Title: Protein composition of human tear fluid collected on Schirmer strips (rows 1–347 of 3126)

Tear fluid was collected from one person with Schirmer strips, small filter-paper strips placed in the lower conjunctival fornix. Collections were made from both eyes on three consecutive mornings, for either 1 or 5 minutes. Proteins were extracted from the strips, digested with Lys-C and trypsin, desalted, and measured by label-free data-independent acquisition mass spectrometry. Because the strip touches the ocular surface, it picks up proteins from cells lining the eye as well as secreted tear proteins.

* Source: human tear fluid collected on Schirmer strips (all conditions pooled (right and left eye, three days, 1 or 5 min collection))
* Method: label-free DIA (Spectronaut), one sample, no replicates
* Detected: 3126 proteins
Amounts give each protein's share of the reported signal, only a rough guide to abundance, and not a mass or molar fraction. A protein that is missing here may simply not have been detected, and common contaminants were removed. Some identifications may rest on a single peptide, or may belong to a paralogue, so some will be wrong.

Albumin (ALB) [P02768]: 58000 ppm; Lactotransferrin (LTF) [P02788]: 46000 ppm; Immunoglobulin heavy constant alpha 2 (IGHA2) [P01877]: 36000 ppm; Immunoglobulin heavy constant alpha 1 (IGHA1) [P01876]: 31000 ppm; Protein S100-A4 (S100A4) [P26447]: 30000 ppm; Mammaglobin-B (SCGB2A1) [O75556]: 29000 ppm; Immunoglobulin lambda-like polypeptide 5 (IGLL5) [B9A064]: 21000 ppm; Immunoglobulin heavy constant gamma 1 (IGHG1) [P01857]: 21000 ppm; Protein S100-A9 (S100A9) [P06702]: 20000 ppm; Lysozyme C (LYZ) [P61626]: 18000 ppm; Alpha-1-antitrypsin (SERPINA1) [P01009]: 17000 ppm; Immunoglobulin kappa constant (IGKC) [P01834]: 17000 ppm; Protein S100-A8 (S100A8) [P05109]: 16000 ppm; Zinc-alpha-2-glycoprotein (AZGP1) [P25311]: 16000 ppm; Glutathione S-transferase P (GSTP1) [P09211]: 15000 ppm; Secretoglobin family 1D member 1 (SCGB1D1) [O95968]: 14000 ppm; Annexin A1 (ANXA1) [P04083]: 13000 ppm.
Apolipoprotein A-I (APOA1) [P02647]: 13000 ppm; Leukocyte elastase inhibitor (SERPINB1) [P30740]: 11000 ppm; Serotransferrin (TF) [P02787]: 11000 ppm; Protein S100-A11 (S100A11) [P31949]: 11000 ppm; Putative lipocalin 1-like protein 1 (LCN1P1) [Q5VSP4]: 11000 ppm; Immunoglobulin lambda constant 6 (IGLC6) [P0CF74]: 11000 ppm; Annexin A2 (ANXA2) [P07355]: 10000 ppm; Alpha-enolase (ENO1) [P06733]: 10000 ppm; Immunoglobulin heavy constant gamma 2 (IGHG2) [P01859]: 9700 ppm; Polymeric immunoglobulin receptor (PIGR) [P01833]: 8100 ppm; Peroxiredoxin-1 (PRDX1) [Q06830]: 7300 ppm; Pyruvate kinase PKM (PKM) [P14618]: 7300 ppm; Protein-glutamine gamma-glutamyltransferase 2 (TGM2) [P21980]: 5800 ppm; Cystatin-S (CST4) [P01036]: 5600 ppm; Immunoglobulin lambda constant 3 (IGLC3) [P0DOY3]: 5600 ppm; Profilin-1 (PFN1) [P07737]: 5400 ppm; Glyceraldehyde-3-phosphate dehydrogenase (GAPDH) [P04406]: 5300 ppm.
Proline-rich protein 4 (PRR4) [Q16378]: 5300 ppm; 14-3-3 protein zeta/delta (YWHAZ) [P63104]: 5300 ppm; Heat shock protein beta-1 (HSPB1) [P04792]: 5100 ppm; Clusterin (CLU) [P10909]: 4700 ppm; Peptidyl-prolyl cis-trans isomerase A (PPIA) [P62937]: 4700 ppm; Gelsolin (GSN) [P06396]: 4700 ppm; Elongation factor 1-alpha 1 (EEF1A1) [P68104]: 4600 ppm; Thymosin beta-4 (TMSB4X) [P62328]: 4600 ppm; Aldehyde dehydrogenase 1A1 (ALDH1A1) [P00352]: 4500 ppm; Odorant-binding protein 2b (OBP2B) [Q9NPH6]: 4400 ppm; Protein S100-A6 (S100A6) [P06703]: 4300 ppm; Actin, cytoplasmic 2 (ACTG1) [P63261]: 4300 ppm; Fructose-bisphosphate aldolase A (ALDOA) [P04075]: 4200 ppm; Phosphatidylethanolamine-binding protein 1 (PEBP1) [P30086]: 3800 ppm; Galectin-3 (LGALS3) [P17931]: 3700 ppm; Thioredoxin (TXN) [P10599]: 3700 ppm; Cofilin-1 (CFL1) [P23528]: 3700 ppm.
Alpha-1-acid glycoprotein 1 (ORM1) [P02763]: 3600 ppm; Peroxiredoxin-5, mitochondrial (PRDX5) [P30044]: 3500 ppm; Hemopexin (HPX) [P02790]: 3200 ppm; Heat shock 70 kDa protein 1A (HSPA1A/HSPA1B) [P0DMV8]: 3100 ppm; Heat shock protein HSP 90-beta (HSP90AB1) [P08238]: 3000 ppm; Apolipoprotein A-II (APOA2) [P02652]: 3000 ppm; Complement C3 (C3) [P01024]: 3000 ppm; Phosphoglycerate kinase 1 (PGK1) [P00558]: 3000 ppm; Serpin B8 (SERPINB8) [P50452]: 2900 ppm; Triosephosphate isomerase (TPI1) [P60174]: 2900 ppm; Haptoglobin (HP) [P00738]: 2900 ppm; Argininosuccinate synthase (ASS1) [P00966]: 2800 ppm; Cystatin-B (CSTB) [P04080]: 2600 ppm; L-lactate dehydrogenase A chain (LDHA) [P00338]: 2600 ppm; Serpin B5 (SERPINB5) [P36952]: 2600 ppm; Chloride intracellular channel protein 1 (CLIC1) [O00299]: 2500 ppm; Polyphosphoinositide phosphatase (FIG4) [Q92562]: 2500 ppm.
Aldo-keto reductase family 1 member C1 (AKR1C1) [Q04828]: 2300 ppm; Immunoglobulin lambda-like polypeptide 1 (IGLL1) [P15814]: 2200 ppm; Protein S100-P (S100P) [P25815]: 2200 ppm; Transthyretin (TTR) [P02766]: 2100 ppm; Beta-enolase (ENO3) [P13929]: 2100 ppm; Glutathione S-transferase A1 (GSTA1) [P08263]: 2100 ppm; Tubulin beta-4B chain (TUBB4B) [P68371]: 2000 ppm; Actin, cytoplasmic 1 (ACTB) [P60709]: 2000 ppm; Peroxiredoxin-6 (PRDX6) [P30041]: 2000 ppm; Methanethiol oxidase (SELENBP1) [Q13228]: 2000 ppm; 14-3-3 protein beta/alpha (YWHAB) [P31946]: 2000 ppm; Annexin A5 (ANXA5) [P08758]: 2000 ppm; Ezrin (EZR) [P15311]: 1900 ppm; Heat shock 70 kDa protein 1-like (HSPA1L) [P34931]: 1800 ppm; Ceruloplasmin (CP) [P00450]: 1800 ppm; 14-3-3 protein epsilon (YWHAE) [P62258]: 1800 ppm; Cysteine-rich protein 1 (CRIP1) [P50238]: 1800 ppm.
Aldehyde dehydrogenase, dimeric NADP-preferring (ALDH3A1) [P30838]: 1800 ppm; Malate dehydrogenase, cytoplasmic (MDH1) [P40925]: 1800 ppm; Immunoglobulin heavy variable 3-11 (IGHV3-11) [P01762]: 1700 ppm; Fatty acid-binding protein 5 (FABP5) [Q01469]: 1700 ppm; Isocitrate dehydrogenase [NADP] cytoplasmic (IDH1) [O75874]: 1600 ppm; Parkinson disease protein 7 (PARK7) [Q99497]: 1600 ppm; Anterior gradient protein 2 homolog (AGR2) [O95994]: 1600 ppm; Fructose-1,6-bisphosphatase 1 (FBP1) [P09467]: 1500 ppm; Beta-2-microglobulin (B2M) [P61769]: 1500 ppm; Retinaldehyde dehydrogenase 3 (ALDH1A3) [P47895]: 1500 ppm; Immunoglobulin heavy variable 3-33 (IGHV3-33) [P01772]: 1400 ppm; Alpha-2-HS-glycoprotein (AHSG) [P02765]: 1400 ppm; 6-phosphogluconate dehydrogenase, decarboxylating (PGD) [P52209]: 1400 ppm; Cystatin-SN (CST1) [P01037]: 1400 ppm; Neutrophil gelatinase-associated lipocalin (LCN2) [P80188]: 1300 ppm; Aldo-keto reductase family 1 member A1 (AKR1A1) [P14550]: 1300 ppm; Glyoxalase domain-containing protein 4 (GLOD4) [Q9HC38]: 1300 ppm.
Heterogeneous nuclear ribonucleoprotein U (HNRNPU) [Q00839]: 1300 ppm; Glutathione reductase, mitochondrial (GSR) [P00390]: 1300 ppm; Alcohol dehydrogenase 1C (ADH1C) [P00326]: 1300 ppm; Fibrinogen beta chain (FGB) [P02675]: 1300 ppm; Immunoglobulin J chain (JCHAIN) [P01591]: 1300 ppm; Tubulin beta-4A chain (TUBB4A) [P04350]: 1200 ppm; Complement factor B (CFB) [P00751]: 1200 ppm; 14-3-3 protein sigma (SFN) [P31947]: 1200 ppm; Proteasome activator complex subunit 1 (PSME1) [Q06323]: 1200 ppm; Fibrinogen alpha chain (FGA) [P02671]: 1200 ppm; Immunoglobulin heavy constant gamma 3 (IGHG3) [P01860]: 1200 ppm; Thymosin beta-10 (TMSB10) [P63313]: 1200 ppm; Fibrinogen gamma chain (FGG) [P02679]: 1200 ppm; Histone H4 (H4C1) [P62805]: 1200 ppm; Radixin (RDX) [P35241]: 1200 ppm; Phosphoglycerate mutase 1 (PGAM1) [P18669]: 1100 ppm; Acyl-CoA-binding protein (DBI) [P07108]: 1100 ppm.
Beta-actin-like protein 2 (ACTBL2) [Q562R1]: 1100 ppm; Calmodulin-1 (CALM1/CALM2/CALM3) [P0DP23]: 1100 ppm; Selenocysteine-specific elongation factor (EEFSEC) [P57772]: 1100 ppm; Eukaryotic translation initiation factor 5A-1 (EIF5A) [P63241]: 1100 ppm; Tubulin alpha-1B chain (TUBA1B) [P68363]: 1100 ppm; Pantothenate kinase 2, mitochondrial (PANK2) [Q9BZ23]: 1100 ppm; Glucose-6-phosphate isomerase (GPI) [P06744]: 1100 ppm; WD repeat-containing protein 1 (WDR1) [O75083]: 1100 ppm; Macrophage-capping protein (CAPG) [P40121]: 1000 ppm; Cytosolic non-specific dipeptidase (CNDP2) [Q96KP4]: 1000 ppm; Vitamin D-binding protein (GC) [P02774]: 1000 ppm; Rab GDP dissociation inhibitor beta (GDI2) [P50395]: 1000 ppm; Transaldolase (TALDO1) [P37837]: 960 ppm; Transgelin-2 (TAGLN2) [P37802]: 960 ppm; GTP-binding nuclear protein Ran (RAN) [P62826]: 930 ppm; Opiorphin prepropeptide (OPRPN) [Q99935]: 910 ppm; Immunoglobulin heavy variable 3-15 (IGHV3-15) [A0A0B4J1V0]: 910 ppm.
All-trans-retinol dehydrogenase [NAD(+)] ADH7 (ADH7) [P40394]: 890 ppm; Superoxide dismutase [Cu-Zn] (SOD1) [P00441]: 880 ppm; Annexin A11 (ANXA11) [P50995]: 880 ppm; Alpha-1B-glycoprotein (A1BG) [P04217]: 870 ppm; Plasma membrane calcium-transporting ATPase 4 (ATP2B4) [P23634]: 870 ppm; Cathepsin D (CTSD) [P07339]: 870 ppm; Nucleoside diphosphate kinase B (NME2) [P22392]: 860 ppm; Apolipoprotein D (APOD) [P05090]: 860 ppm; Heat shock protein HSP 90-alpha (HSP90AA1) [P07900]: 850 ppm; Heme-binding protein 2 (HEBP2) [Q9Y5Z4]: 840 ppm; 14-3-3 protein theta (YWHAQ) [P27348]: 830 ppm; Immunoglobulin kappa variable 4-1 (IGKV4-1) [P06312]: 820 ppm; Peroxiredoxin-2 (PRDX2) [P32119]: 810 ppm; Ubiquitin-like modifier-activating enzyme 1 (UBA1) [P22314]: 810 ppm; Myosin light polypeptide 6 (MYL6) [P60660]: 790 ppm; UMP-CMP kinase (CMPK1) [P30085]: 790 ppm; Immunoglobulin heavy variable 3-73 (IGHV3-73) [A0A0B4J1V6]: 790 ppm.
Histone H1.3 (H1-3) [P16402]: 770 ppm; Immunoglobulin heavy constant mu (IGHM) [P01871]: 760 ppm; Complement factor H (CFH) [P08603]: 760 ppm; Immunoglobulin heavy variable 3-7 (IGHV3-7) [P01780]: 750 ppm; Alpha-1-acid glycoprotein 2 (ORM2) [P19652]: 750 ppm; Latexin (LXN) [Q9BS40]: 740 ppm; Histone H2B type 1-D (H2BC5/H2BC18/H2BC9/…) [P58876]: 730 ppm; POTE ankyrin domain family member E (POTEE) [Q6S8J3]: 720 ppm; Inorganic pyrophosphatase (PPA1) [Q15181]: 710 ppm; Thioredoxin domain-containing protein 17 (TXNDC17) [Q9BRA2]: 710 ppm; Protein S100-A13 (S100A13) [Q99584]: 690 ppm; Adipogenesis regulatory factor (ADIRF) [Q15847]: 690 ppm; Ubiquitin-ribosomal protein eS31 fusion protein (RPS27A) [P62979]: 680 ppm; Gamma-enolase (ENO2) [P09104]: 670 ppm; Cytosol aminopeptidase (LAP3) [P28838]: 670 ppm; Annexin A3 (ANXA3) [P12429]: 670 ppm; Histone H2B type 1-J (H2BC11) [P06899]: 650 ppm.
Proteasome subunit alpha type-7 (PSMA7) [O14818]: 650 ppm; Interleukin-1 receptor antagonist protein (IL1RN) [P18510]: 650 ppm; Heat shock cognate 71 kDa protein (HSPA8) [P11142]: 650 ppm; T-complex protein 1 subunit zeta-2 (CCT6B) [Q92526]: 650 ppm; Rho GDP-dissociation inhibitor 1 (ARHGDIA) [P52565]: 640 ppm; Histone H3.2 (H3C15) [Q71DI3]: 640 ppm; Apolipoprotein C-I (APOC1) [P02654]: 630 ppm; Protein disulfide-isomerase A3 (PDIA3) [P30101]: 620 ppm; Phospholipase A2, membrane associated (PLA2G2A) [P14555]: 600 ppm; Macrophage migration inhibitory factor (MIF) [P14174]: 600 ppm; Carbonyl reductase [NADPH] 1 (CBR1) [P16152]: 600 ppm; Alpha-1-antichymotrypsin (SERPINA3) [P01011]: 590 ppm; Actin-related protein 2/3 complex subunit 1B (ARPC1B) [O15143]: 580 ppm; Adenylyl cyclase-associated protein 1 (CAP1) [Q01518]: 580 ppm; Plasminogen (PLG) [P00747]: 580 ppm; Rab GDP dissociation inhibitor alpha (GDI1) [P31150]: 560 ppm; Histone H2A type 1 (H2AC11/H2AC12/H2AC14) [P0C0S8]: 550 ppm.
Carbonyl reductase [NADPH] 3 (CBR3) [O75828]: 550 ppm; Alpha-2-macroglobulin (A2M) [P01023]: 550 ppm; Branched-chain-amino-acid aminotransferase, mitochondrial (BCAT2) [O15382]: 550 ppm; S-methyl-5'-thioadenosine phosphorylase (MTAP) [Q13126]: 540 ppm; Immunoglobulin kappa variable 3D-7 (IGKV3D-7) [A0A0C4DH55]: 530 ppm; Perilipin-3 (PLIN3) [O60664]: 510 ppm; SH3 domain-binding glutamic acid-rich-like protein 3 (SH3BGRL3) [Q9H299]: 510 ppm; Selenoprotein P (SELENOP) [P49908]: 500 ppm; Antithrombin-III (SERPINC1) [P01008]: 500 ppm; Elongation factor 2 (EEF2) [P13639]: 500 ppm; Apolipoprotein A-IV (APOA4) [P06727]: 500 ppm; Echinoderm microtubule-associated protein-like 2 (EML2) [O95834]: 490 ppm; Programmed cell death 6-interacting protein (PDCD6IP) [Q8WUM4]: 490 ppm; Pigment epithelium-derived factor (SERPINF1) [P36955]: 490 ppm; Thiosulfate:glutathione sulfurtransferase (TSTD1) [Q8NFU3]: 480 ppm; Kininogen-1 (KNG1) [P01042]: 480 ppm; Hsc70-interacting protein (ST13) [P50502]: 470 ppm.
Myosin-14 (MYH14) [Q7Z406]: 470 ppm; Phosphoacetylglucosamine mutase (PGM3) [O95394]: 470 ppm; Alpha-actinin-1 (ACTN1) [P12814]: 460 ppm; Transitional endoplasmic reticulum ATPase (VCP) [P55072]: 460 ppm; Sorbitol dehydrogenase (SORD) [Q00796]: 450 ppm; Destrin (DSTN) [P60981]: 450 ppm; Thromboxane-A synthase (TBXAS1) [P24557]: 450 ppm; Adenosylhomocysteinase (AHCY) [P23526]: 450 ppm; Alcohol dehydrogenase class-3 (ADH5) [P11766]: 440 ppm; Adenosine 5'-monophosphoramidase HINT1 (HINT1) [P49773]: 440 ppm; Proteasome subunit alpha type-4 (PSMA4) [P25789]: 440 ppm; Heat shock 70 kDa protein 6 (HSPA6) [P17066]: 430 ppm; Protein disulfide-isomerase (P4HB) [P07237]: 430 ppm; UTP--glucose-1-phosphate uridylyltransferase (UGP2) [Q16851]: 430 ppm; D-3-phosphoglycerate dehydrogenase (PHGDH) [O43175]: 420 ppm; Protein S100-A10 (S100A10) [P60903]: 420 ppm; F-actin-capping protein subunit alpha-1 (CAPZA1) [P52907]: 420 ppm.
T-complex protein 1 subunit zeta (CCT6A) [P40227]: 410 ppm; All-trans-retinol 13,14-reductase (RETSAT) [Q6NUM9]: 410 ppm; GDP-mannose 4,6 dehydratase (GMDS) [O60547]: 410 ppm; Transcobalamin-1 (TCN1) [P20061]: 410 ppm; Pre-mRNA-processing factor 19 (PRPF19) [Q9UMS4]: 400 ppm; Calpain small subunit 2 (CAPNS2) [Q96L46]: 400 ppm; Utrophin (UTRN) [P46939]: 390 ppm; Glutathione peroxidase 1 (GPX1) [P07203]: 390 ppm; Apolipoprotein C-III (APOC3) [P02656]: 390 ppm; PDZ and LIM domain protein 1 (PDLIM1) [O00151]: 380 ppm; Lactoylglutathione lyase (GLO1) [Q04760]: 380 ppm; Aldo-keto reductase family 1 member C2 (AKR1C2) [P52895]: 370 ppm; Tubulin-specific chaperone A (TBCA) [O75347]: 370 ppm; Immunoglobulin heavy variable 4-34 (IGHV4-34) [P06331]: 370 ppm; Retinol-binding protein 4 (RBP4) [P02753]: 360 ppm; Probable ATP-dependent RNA helicase DDX46 (DDX46) [Q7L014]: 360 ppm; Peptidyl-prolyl cis-trans isomerase FKBP1A (FKBP1A) [P62942]: 360 ppm.
Ras GTPase-activating-like protein IQGAP1 (IQGAP1) [P46940]: 360 ppm; Calreticulin (CALR) [P27797]: 360 ppm; Major vault protein (MVP) [Q14764]: 350 ppm; Scinderin (SCIN) [Q9Y6U3]: 350 ppm; Rho GDP-dissociation inhibitor 2 (ARHGDIB) [P52566]: 350 ppm; Enoyl-CoA hydratase, mitochondrial (ECHS1) [P30084]: 350 ppm; Bifunctional purine biosynthesis protein ATIC (ATIC) [P31939]: 350 ppm; Inositol monophosphatase 1 (IMPA1) [P29218]: 350 ppm; Alpha-actinin-4 (ACTN4) [O43707]: 340 ppm; Myotrophin (MTPN) [P58546]: 340 ppm; 6-phosphogluconolactonase (PGLS) [O95336]: 340 ppm; Acyl-protein thioesterase 1 (LYPLA1) [O75608]: 340 ppm; Tubulin beta-6 chain (TUBB6) [Q9BUF5]: 340 ppm; Actin-related protein 2 (ACTR2) [P61160]: 340 ppm; T-complex protein 1 subunit beta (CCT2) [P78371]: 340 ppm; Histone H2A type 1-B/E (H2AC4) [P04908]: 330 ppm; Phosphomannomutase 2 (PMM2) [O15305]: 330 ppm.
Fructose-1,6-bisphosphatase isozyme 2 (FBP2) [O00757]: 330 ppm; Annexin A4 (ANXA4) [P09525]: 330 ppm; Vinculin (VCL) [P18206]: 330 ppm; GDP-L-fucose synthase (GFUS) [Q13630]: 330 ppm; Plastin-3 (PLS3) [P13797]: 330 ppm; Quinone oxidoreductase PIG3 (TP53I3) [Q53FA7]: 330 ppm; Calpain small subunit 1 (CAPNS1) [P04632]: 330 ppm; Putative heat shock protein HSP 90-beta 2 (HSP90AB2P) [Q58FF8]: 320 ppm; Cytosolic 10-formyltetrahydrofolate dehydrogenase (ALDH1L1) [O75891]: 320 ppm; Immunoglobulin heavy variable 3-49 (IGHV3-49) [A0A0A0MS15]: 320 ppm; Microtubule-actin cross-linking factor 1, isoforms 1/2/3/4/5 (MACF1) [Q9UPN3]: 320 ppm; Proteasome activator complex subunit 2 (PSME2) [Q9UL46]: 320 ppm; Elongation factor 1-beta (EEF1B2) [P24534]: 320 ppm; Nucleobindin-2 (NUCB2) [P80303]: 310 ppm; Immunoglobulin heavy constant gamma 4 (IGHG4) [P01861]: 310 ppm; Heat shock protein 105 kDa (HSPH1) [Q92598]: 310 ppm; Glycerol-3-phosphate dehydrogenase 1-like protein (GPD1L) [Q8N335]: 310 ppm.
Plasma protease C1 inhibitor (SERPING1) [P05155]: 310 ppm; Glycogen phosphorylase, liver form (PYGL) [P06737]: 310 ppm; Calpastatin (CAST) [P20810]: 310 ppm; Myoglobin (MB) [P02144]: 310 ppm; L-lactate dehydrogenase B chain (LDHB) [P07195]: 300 ppm; Drebrin-like protein (DBNL) [Q9UJU6]: 300 ppm; Ribonuclease inhibitor (RNH1) [P13489]: 300 ppm; T-complex protein 1 subunit delta (CCT4) [P50991]: 300 ppm; COP9 signalosome complex subunit 7a (COPS7A) [Q9UBW8]: 290 ppm; Thymidine phosphorylase (TYMP) [P19971]: 290 ppm; Beta-2-glycoprotein 1 (APOH) [P02749]: 290 ppm; F-actin-capping protein subunit beta (CAPZB) [P47756]: 290 ppm; Annexin A7 (ANXA7) [P20073]: 290 ppm; ADP-ribosylation factor-like protein 3 (ARL3) [P36405]: 290 ppm; DNA repair protein RAD50 (RAD50) [Q92878]: 290 ppm; Glutamine synthetase (GLUL) [P15104]: 290 ppm; Complement C4-A (C4A) [P0C0L4]: 290 ppm.
4-trimethylaminobutyraldehyde dehydrogenase (ALDH9A1) [P49189]: 290 ppm; Angiotensinogen (AGT) [P01019]: 290 ppm; C-reactive protein (CRP) [P02741]: 280 ppm; Leucine-rich alpha-2-glycoprotein (LRG1) [P02750]: 280 ppm; Gamma-glutamylcyclotransferase (GGCT) [O75223]: 280 ppm; Myosin regulatory light chain 12B (MYL12B/MYL12A) [O14950]: 280 ppm; Glyoxylate reductase/hydroxypyruvate reductase (GRHPR) [Q9UBQ7]: 280 ppm; Complement component C9 (C9) [P02748]: 280 ppm; Flavin reductase (NADPH) (BLVRB) [P30043]: 270 ppm; Calpain-2 catalytic subunit (CAPN2) [P17655]: 270 ppm; Guanine nucleotide-binding protein G(I)/G(S)/G(T) subunit beta-1 (GNB1) [P62873]: 270 ppm; Nucleoside diphosphate kinase A (NME1) [P15531]: 270 ppm; Reticulocalbin-1 (RCN1) [Q15293]: 270 ppm; Small ribosomal subunit protein uS12 (RPS23) [P62266]: 270 ppm; Large ribosomal subunit protein P2 (RPLP2) [P05387]: 270 ppm; Glutathione S-transferase omega-1 (GSTO1) [P78417]: 270 ppm; 14-3-3 protein eta (YWHAH) [Q04917]: 270 ppm.
Cleavage and polyadenylation specificity factor subunit 3 (CPSF3) [Q9UKF6]: 270 ppm; S-formylglutathione hydrolase (ESD) [P10768]: 260 ppm; T-complex protein 1 subunit alpha (TCP1) [P17987]: 260 ppm; Alpha-crystallin B chain (CRYAB) [P02511]: 260 ppm; Putative peptidyl-tRNA hydrolase PTRHD1 (PTRHD1) [Q6GMV3]: 260 ppm; Prostaglandin reductase 1 (PTGR1) [Q14914]: 260 ppm; Immunoglobulin kappa variable 2-30 (IGKV2-30) [P06310]: 260 ppm; Thioredoxin-like protein 1 (TXNL1) [O43396]: 260 ppm; Ly6/PLAUR domain-containing protein 2 (LYPD2) [Q6UXB3]: 250 ppm; Eukaryotic initiation factor 4A-I (EIF4A1) [P60842]: 250 ppm; Keratin, type II cytoskeletal 8 (KRT8) [P05787]: 250 ppm; Stress-induced-phosphoprotein 1 (STIP1) [P31948]: 250 ppm; Heparin cofactor 2 (SERPIND1) [P05546]: 250 ppm; Na(+)/H(+) exchange regulatory cofactor NHE-RF1 (NHERF1) [O14745]: 250 ppm; Endoplasmic reticulum resident protein 29 (ERP29) [P30040]: 250 ppm; T-complex protein 1 subunit gamma (CCT3) [P49368]: 250 ppm; Nicotinamide phosphoribosyltransferase (NAMPT) [P43490]: 250 ppm.
Actin-related protein 2/3 complex subunit 5 (ARPC5) [O15511]: 240 ppm; Mucin-1 (MUC1) [P15941]: 240 ppm; Putative protein-lysine deacylase ABHD14B (ABHD14B) [Q96IU4]: 240 ppm; BAG family molecular chaperone regulator 1 (BAG1) [Q99933]: 240 ppm; Nucleosome assembly protein 1-like 4 (NAP1L4) [Q99733]: 240 ppm; Alpha-endosulfine (ENSA) [O43768]: 230 ppm; Biliverdin reductase A (BLVRA) [P53004]: 230 ppm; Alpha-2-antiplasmin (SERPINF2) [P08697]: 230 ppm; Prothymosin alpha (PTMA) [P06454]: 230 ppm; Actin-related protein 2/3 complex subunit 4 (ARPC4) [P59998]: 230 ppm; Nucleosome assembly protein 1-like 1 (NAP1L1) [P55209]: 230 ppm; Small ubiquitin-related modifier 2 (SUMO2) [P61956]: 230 ppm; Myosin-10 (MYH10) [P35580]: 230 ppm; Calpain-1 catalytic subunit (CAPN1) [P07384]: 230 ppm; Proteasome subunit beta type-3 (PSMB3) [P49720]: 230 ppm; Cell division control protein 42 homolog (CDC42) [P60953]: 230 ppm; Transketolase (TKT) [P29401]: 230 ppm.
Obg-like ATPase 1 (OLA1) [Q9NTK5]: 230 ppm; Protein NDRG2 (NDRG2) [Q9UN36]: 230 ppm; Proteasome subunit alpha type-5 (PSMA5) [P28066]: 220 ppm; Inter-alpha-trypsin inhibitor heavy chain H4 (ITIH4) [Q14624]: 220 ppm; Histone H1.5 (H1-5) [P16401]: 220 ppm; Catechol O-methyltransferase (COMT) [P21964]: 220 ppm; S-phase kinase-associated protein 1 (SKP1) [P63208]: 220 ppm.

The most abundant proteins are a mix of secreted tear components, plasma proteins and cellular proteins. The secreted components include lactotransferrin, lysozyme, lipocalin-1-like protein, secretoglobins such as mammaglobin-B, and proline-rich protein 4, along with secretory IgA chains and the polymeric immunoglobulin receptor that carries IgA across epithelium. Plasma-derived proteins such as albumin, which is the most abundant, alpha-1-antitrypsin, serotransferrin and apolipoprotein A-I also rank high, as do cellular proteins like S100 proteins, annexins and glycolytic enzymes from ocular surface cells. All samples come from a single individual, so the profile may not represent tears in general.